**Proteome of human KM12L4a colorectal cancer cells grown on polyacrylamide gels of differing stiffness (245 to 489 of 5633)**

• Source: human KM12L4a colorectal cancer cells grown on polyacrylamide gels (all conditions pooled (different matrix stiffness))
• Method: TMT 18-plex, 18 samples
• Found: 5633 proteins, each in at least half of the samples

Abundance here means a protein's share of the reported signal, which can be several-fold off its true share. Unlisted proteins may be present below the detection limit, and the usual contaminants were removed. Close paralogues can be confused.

| gene | description | share (%) |
| --- | --- | --- |
| PABPC4 | Polyadenylate-binding protein 4 | 0.078 |
| PSMD2 | 26S proteasome non-ATPase regulatory subunit 2 | 0.078 |
| CCT7 | T-complex protein 1 subunit eta | 0.077 |
| FUS | RNA-binding protein FUS | 0.077 |
| PSMA4 | Proteasome subunit alpha type-4 | 0.077 |
| RPL27 | Large ribosomal subunit protein eL27 | 0.077 |
| HNRNPA3 | Heterogeneous nuclear ribonucleoprotein A3 | 0.077 |
| LAP3 | Cytosol aminopeptidase | 0.077 |
| LARP1 | La-related protein 1 | 0.076 |
| NAA15 | N-alpha-acetyltransferase 15, NatA auxiliary subunit | 0.076 |
| PLS1 | Plastin-1 | 0.076 |
| CKAP5 | Cytoskeleton-associated protein 5 | 0.076 |
| DDX3X/DDX3Y | ATP-dependent RNA helicase DDX3X | 0.076 |
| H1-2 | Histone H1.2 | 0.076 |
| IDH2 | Isocitrate dehydrogenase [NADP], mitochondrial | 0.076 |
| RPL34 | Large ribosomal subunit protein eL34 | 0.075 |
| TRAP1 | Heat shock protein 75 kDa, mitochondrial | 0.075 |
| PSIP1 | PC4 and SFRS1-interacting protein | 0.075 |
| RPL9 | Large ribosomal subunit protein uL6 | 0.075 |
| RBM25 | RNA-binding protein 25 | 0.074 |
| CAND1 | Cullin-associated NEDD8-dissociated protein 1 | 0.074 |
| TCERG1 | Transcription elongation regulator 1 | 0.073 |
| ITGB4 | Integrin beta-4 | 0.073 |
| ATP5F1B | ATP synthase F(1) complex subunit beta, mitochondrial | 0.073 |
| SLK | STE20-like serine/threonine-protein kinase | 0.073 |
| FSCN1 | Fascin | 0.073 |
| AARS1 | Alanine--tRNA ligase, cytoplasmic | 0.073 |
| SF3B3 | Splicing factor 3B subunit 3 | 0.073 |
| WDR1 | WD repeat-containing protein 1 | 0.073 |
| PGAM1 | Phosphoglycerate mutase 1 | 0.073 |
| SMC2 | Structural maintenance of chromosomes protein 2 | 0.072 |
| DDX17 | Probable ATP-dependent RNA helicase DDX17 | 0.072 |
| HK1 | Hexokinase-1 | 0.072 |
| GART | Trifunctional purine biosynthetic protein adenosine-3 | 0.072 |
| EFTUD2 | 116 kDa U5 small nuclear ribonucleoprotein component | 0.072 |
| UTP20 | Small subunit processome component 20 homolog | 0.072 |
| PFKM | ATP-dependent 6-phosphofructokinase, muscle type | 0.071 |
| RPL21 | Large ribosomal subunit protein eL21 | 0.071 |
| VDAC3 | Non-selective voltage-gated ion channel VDAC3 | 0.071 |
| HARS1 | Histidine--tRNA ligase, cytoplasmic | 0.071 |
| ZC3H15 | Zinc finger CCCH domain-containing protein 15 | 0.07 |
| VARS1 | Valine--tRNA ligase | 0.07 |
| SF3A3 | Splicing factor 3A subunit 3 | 0.07 |
| CD109 | CD109 antigen | 0.07 |
| ABCE1 | ATP-binding cassette sub-family E member 1 | 0.069 |
| PRRC2C | Protein PRRC2C | 0.069 |
| ANXA4 | Annexin A4 | 0.069 |
| NUP93 | Nuclear pore complex protein Nup93 | 0.069 |
| PRPF6 | Pre-mRNA-processing factor 6 | 0.069 |
| WARS1 | Tryptophan--tRNA ligase, cytoplasmic | 0.069 |
| ALDH3A1 | Aldehyde dehydrogenase, dimeric NADP-preferring | 0.069 |
| TPM4 | Tropomyosin alpha-4 chain | 0.069 |
| OGDH | 2-oxoglutarate dehydrogenase complex component E1 | 0.069 |
| GOT2 | Aspartate aminotransferase, mitochondrial | 0.068 |
| ETFB | Electron transfer flavoprotein subunit beta | 0.068 |
| HP1BP3 | Heterochromatin protein 1-binding protein 3 | 0.068 |
| PRMT1 | Protein arginine N-methyltransferase 1 | 0.068 |
| RUVBL2 | RuvB-like 2 | 0.068 |
| PSMD1 | 26S proteasome non-ATPase regulatory subunit 1 | 0.068 |
| RPS16 | Small ribosomal subunit protein uS9 | 0.068 |
| ACO2 | Aconitate hydratase, mitochondrial | 0.067 |
| COPB1 | Coatomer subunit beta | 0.067 |
| HNRNPA0 | Heterogeneous nuclear ribonucleoprotein A0 | 0.067 |
| TJP2 | Tight junction protein 2 | 0.067 |
| RPS19 | Small ribosomal subunit protein eS19 | 0.067 |
| PSMC1 | 26S proteasome regulatory subunit 4 | 0.066 |
| SERPINB5 | Serpin B5 | 0.066 |
| NARS1 | Asparagine--tRNA ligase, cytoplasmic | 0.066 |
| EIF5B | Eukaryotic translation initiation factor 5B | 0.066 |
| DNM1L | Dynamin-1-like protein | 0.066 |
| GIGYF2 | GRB10-interacting GYF protein 2 | 0.066 |
| RPL10 | Large ribosomal subunit protein uL16 | 0.066 |
| CACYBP | Calcyclin-binding protein | 0.066 |
| HSPH1 | Heat shock protein 105 kDa | 0.066 |
| MIA3 | Transport and Golgi organization protein 1 homolog | 0.065 |
| DDX1 | ATP-dependent RNA helicase DDX1 | 0.065 |
| DNAJC7 | DnaJ homolog subfamily C member 7 | 0.065 |
| ASNS | Asparagine synthetase [glutamine-hydrolyzing] | 0.065 |
| XPNPEP1 | Xaa-Pro aminopeptidase 1 | 0.065 |
| RPS8 | Small ribosomal subunit protein eS8 | 0.065 |
| SMC3 | Structural maintenance of chromosomes protein 3 | 0.064 |
| ACIN1 | Apoptotic chromatin condensation inducer in the nucleus | 0.064 |
| PRKCSH | Glucosidase 2 subunit beta | 0.064 |
| TPP2 | Tripeptidyl-peptidase 2 | 0.064 |
| DNAJA1 | DnaJ homolog subfamily A member 1 | 0.064 |
| EEF1G | Elongation factor 1-gamma | 0.064 |
| CS | Citrate synthase, mitochondrial | 0.063 |
| LRRFIP1 | Leucine-rich repeat flightless-interacting protein 1 | 0.063 |
| YWHAH | 14-3-3 protein eta | 0.063 |
| LMO7 | LIM domain only protein 7 | 0.063 |
| PACSIN2 | Protein kinase C and casein kinase substrate in neurons protein 2 | 0.063 |
| MCM3 | DNA replication licensing factor MCM3 | 0.063 |
| SART1 | U4/U6.U5 tri-snRNP-associated protein 1 | 0.063 |
| RPS6 | Small ribosomal subunit protein eS6 | 0.062 |
| ACAT1 | Acetyl-CoA acetyltransferase, mitochondrial | 0.062 |
| SF3A1 | Splicing factor 3A subunit 1 | 0.062 |
| UGDH | UDP-glucose 6-dehydrogenase | 0.062 |
| BSG | Basigin | 0.062 |
| MDN1 | Midasin | 0.062 |
| SFN | 14-3-3 protein sigma | 0.062 |
| DHX15 | ATP-dependent RNA helicase DHX15 | 0.062 |
| PRPF3 | U4/U6 small nuclear ribonucleoprotein Prp3 | 0.062 |
| OPA1 | Dynamin-like GTPase OPA1, mitochondrial | 0.061 |
| RPL7A | Large ribosomal subunit protein eL8 | 0.061 |
| RNPEP | Aminopeptidase B | 0.061 |
| ACSL4 | Long-chain-fatty-acid--CoA ligase 4 | 0.061 |
| RPS25 | Small ribosomal subunit protein eS25 | 0.061 |
| H4C1 | Histone H4 | 0.061 |
| LTA4H | Leukotriene A-4 hydrolase | 0.061 |
| CORO1C | Coronin-1C | 0.06 |
| PAICS | Bifunctional phosphoribosylaminoimidazole carboxylase/phosphoribosylaminoimidazole succinocarboxamide synthetase | 0.06 |
| RTCB | RNA-splicing ligase RtcB homolog | 0.06 |
| CDC42 | Cell division control protein 42 homolog | 0.06 |
| RSL1D1 | Ribosomal L1 domain-containing protein 1 | 0.06 |
| SORD | Sorbitol dehydrogenase | 0.059 |
| SRSF6 | Serine/arginine-rich splicing factor 6 | 0.059 |
| ALCAM | CD166 antigen | 0.059 |
| AP2A1 | AP-2 complex subunit alpha-1 | 0.059 |
| PSMA3 | Proteasome subunit alpha type-3 | 0.059 |
| SARNP | SAP domain-containing ribonucleoprotein | 0.059 |
| HMGN2 | Non-histone chromosomal protein HMG-17 | 0.058 |
| PGD | 6-phosphogluconate dehydrogenase, decarboxylating | 0.058 |
| CNP | 2',3'-cyclic-nucleotide 3'-phosphodiesterase | 0.058 |
| RBM14 | RNA-binding protein 14 | 0.058 |
| ARPC2 | Actin-related protein 2/3 complex subunit 2 | 0.058 |
| SLC25A24 | Mitochondrial adenyl nucleotide antiporter SLC25A24 | 0.058 |
| AP2B1 | AP-2 complex subunit beta | 0.058 |
| EHD4 | EH domain-containing protein 4 | 0.058 |
| PPID | Peptidyl-prolyl cis-trans isomerase D | 0.058 |
| IQGAP2 | Ras GTPase-activating-like protein IQGAP2 | 0.058 |
| SRSF1 | Serine/arginine-rich splicing factor 1 | 0.058 |
| RPL26 | Large ribosomal subunit protein uL24 | 0.058 |
| SMARCC2 | SWI/SNF complex subunit SMARCC2 | 0.058 |
| HDGF | Hepatoma-derived growth factor | 0.057 |
| RPS10 | Small ribosomal subunit protein eS10 | 0.057 |
| SEPTIN7 | Septin-7 | 0.057 |
| RPL28 | Large ribosomal subunit protein eL28 | 0.057 |
| MCM2 | DNA replication licensing factor MCM2 | 0.057 |
| MARS1 | Methionine--tRNA ligase, cytoplasmic | 0.057 |
| MYH14 | Myosin-14 | 0.057 |
| CSDE1 | Cold shock domain-containing protein E1 | 0.057 |
| USO1 | General vesicular transport factor p115 | 0.056 |
| VPS35 | Vacuolar protein sorting-associated protein 35 | 0.056 |
| SAFB2 | Scaffold attachment factor B2 | 0.056 |
| RPL19 | Large ribosomal subunit protein eL19 | 0.056 |
| PDIA6 | Protein disulfide-isomerase A6 | 0.056 |
| PGM1 | Phosphoglucomutase-1 | 0.056 |
| MTREX | Exosome RNA helicase MTR4 | 0.056 |
| PPP2R1A | Serine/threonine-protein phosphatase 2A 65 kDa regulatory subunit A alpha isoform | 0.056 |
| LRRC59 | Leucine-rich repeat-containing protein 59 | 0.056 |
| OAT | Ornithine aminotransferase, mitochondrial | 0.056 |
| KPNB1 | Importin subunit beta-1 | 0.056 |
| KARS1 | Lysine--tRNA ligase | 0.056 |
| CDC37 | Hsp90 co-chaperone Cdc37 | 0.055 |
| ANXA1 | Annexin A1 | 0.055 |
| IPO5 | Importin-5 | 0.055 |
| ATP5PB | ATP synthase peripheral stalk subunit b, mitochondrial | 0.055 |
| GSS | Glutathione synthetase | 0.055 |
| PPP1R12A | Protein phosphatase 1 regulatory subunit 12A | 0.054 |
| ALDH18A1 | Delta-1-pyrroline-5-carboxylate synthase | 0.054 |
| DDX18 | ATP-dependent RNA helicase DDX18 | 0.054 |
| SERPINB1 | Leukocyte elastase inhibitor | 0.054 |
| GFPT1 | Glutamine--fructose-6-phosphate aminotransferase [isomerizing] 1 | 0.054 |
| LBR | Delta(14)-sterol reductase LBR | 0.054 |
| CAD | Multifunctional protein CAD | 0.054 |
| NNT | NAD(P) transhydrogenase, mitochondrial | 0.054 |
| RPL18 | Large ribosomal subunit protein eL18 | 0.054 |
| CKAP4 | Cytoskeleton-associated protein 4 | 0.054 |
| GOLGB1 | Golgin subfamily B member 1 | 0.054 |
| HADH | Hydroxyacyl-coenzyme A dehydrogenase, mitochondrial | 0.054 |
| EIF3L | Eukaryotic translation initiation factor 3 subunit L | 0.054 |
| ADH5 | Alcohol dehydrogenase class-3 | 0.053 |
| ANXA11 | Annexin A11 | 0.053 |
| SAFB | Scaffold attachment factor B1 | 0.053 |
| NOP2 | 28S rRNA (cytosine(4447)-C(5))-methyltransferase | 0.053 |
| SLC3A2 | Amino acid transporter heavy chain SLC3A2 | 0.053 |
| DNAJB1 | DnaJ homolog subfamily B member 1 | 0.053 |
| MCM5 | DNA replication licensing factor MCM5 | 0.053 |
| PSMD3 | 26S proteasome non-ATPase regulatory subunit 3 | 0.053 |
| SQOR | Sulfide:quinone oxidoreductase, mitochondrial | 0.053 |
| SLTM | SAFB-like transcription modulator | 0.053 |
| DCTN1 | Dynactin subunit 1 | 0.053 |
| ATP2B1 | Plasma membrane calcium-transporting ATPase 1 | 0.053 |
| ACSL3 | Fatty acid CoA ligase Acsl3 | 0.053 |
| TCEA1 | Transcription elongation factor A protein 1 | 0.053 |
| RPL31 | Large ribosomal subunit protein eL31 | 0.053 |
| SERPINH1 | Serpin H1 | 0.053 |
| SART3 | Spliceosome associated factor 3, U4/U6 recycling protein | 0.053 |
| MYO1E | Unconventional myosin-Ie | 0.053 |
| CUL1 | Cullin-1 | 0.053 |
| PSMA1 | Proteasome subunit alpha type-1 | 0.053 |
| FAM162A | Protein FAM162A | 0.053 |
| ACTR3 | Actin-related protein 3 | 0.053 |
| RPL27A | Large ribosomal subunit protein uL15 | 0.053 |
| RPL23 | Large ribosomal subunit protein uL14 | 0.052 |
| PPP5C | Serine/threonine-protein phosphatase 5 | 0.052 |
| CRYBG1 | Beta/gamma crystallin domain-containing protein 1 | 0.052 |
| TECR | Very-long-chain enoyl-CoA reductase | 0.052 |
| AHSA1 | Activator of 90 kDa heat shock protein ATPase homolog 1 | 0.052 |
| CTNND1 | Catenin delta-1 | 0.052 |
| ALDH7A1 | Alpha-aminoadipic semialdehyde dehydrogenase | 0.052 |
| GLG1 | Golgi apparatus protein 1 | 0.052 |
| A2ML1 | Alpha-2-macroglobulin-like protein 1 | 0.052 |
| MCM7 | DNA replication licensing factor MCM7 | 0.052 |
| ATP1B1 | Sodium/potassium-transporting ATPase subunit beta-1 | 0.052 |
| MYBBP1A | Myb-binding protein 1A | 0.052 |
| RPS5 | Small ribosomal subunit protein uS7 | 0.051 |
| CCAR2 | Cell cycle and apoptosis regulator protein 2 | 0.051 |
| ROCK2 | Rho-associated protein kinase 2 | 0.051 |
| YWHAG | 14-3-3 protein gamma | 0.051 |
| KLC1 | Kinesin light chain 1 | 0.051 |
| RPL37 | Large ribosomal subunit protein eL37 | 0.051 |
| LRBA | Lipopolysaccharide-responsive and beige-like anchor protein | 0.05 |
| BUB3 | Mitotic checkpoint protein BUB3 | 0.05 |
| CHCHD3 | MICOS complex subunit MIC19 | 0.05 |
| OSBPL8 | Oxysterol-binding protein-related protein 8 | 0.05 |
| G6PD | Glucose-6-phosphate 1-dehydrogenase | 0.05 |
| SRP14 | Signal recognition particle 14 kDa protein | 0.05 |
| PPA2 | Inorganic pyrophosphatase 2, mitochondrial | 0.05 |
| ME1 | NADP-dependent malic enzyme | 0.05 |
| HNRNPUL1 | Heterogeneous nuclear ribonucleoprotein U-like protein 1 | 0.05 |
| DLD | Dihydrolipoyl dehydrogenase, mitochondrial | 0.05 |
| SARS1 | Serine--tRNA ligase, cytoplasmic | 0.05 |
| LUC7L3 | Luc7-like protein 3 | 0.05 |
| GLUD1/GLUD2 | Glutamate dehydrogenase 1, mitochondrial | 0.05 |
| AP3D1 | AP-3 complex subunit delta-1 | 0.05 |
| EIF4G2 | Eukaryotic translation initiation factor 4 gamma 2 | 0.05 |
| UBTF | Nucleolar transcription factor 1 | 0.05 |
| DARS1 | Aspartate--tRNA ligase, cytoplasmic | 0.05 |
| PDS5A | Sister chromatid cohesion protein PDS5 homolog A | 0.05 |
| EIF4H | Eukaryotic translation initiation factor 4H | 0.049 |
| PTBP1 | Polypyrimidine tract-binding protein 1 | 0.049 |
| RAC1/RAC3 | Ras-related C3 botulinum toxin substrate 1 | 0.049 |
| IMPDH2 | Inosine-5'-monophosphate dehydrogenase 2 | 0.049 |
| DIDO1 | Death-inducer obliterator 1 | 0.049 |
| RALY | RNA-binding protein Raly | 0.049 |
| PRPF40A | Pre-mRNA-processing factor 40 homolog A | 0.048 |
| SRP68 | Signal recognition particle subunit SRP68 | 0.048 |
| DDOST | Dolichyl-diphosphooligosaccharide--protein glycosyltransferase 48 kDa subunit | 0.048 |
| TXLNA | Alpha-taxilin | 0.048 |
| G3BP1 | Ras GTPase-activating protein-binding protein 1 | 0.048 |
| DDX19A | ATP-dependent RNA helicase DDX19A | 0.048 |
| SRP72 | Signal recognition particle subunit SRP72 | 0.048 |
| RUVBL1 | RuvB-like 1 | 0.048 |
| SLC25A11 | Mitochondrial 2-oxoglutarate/malate carrier protein | 0.048 |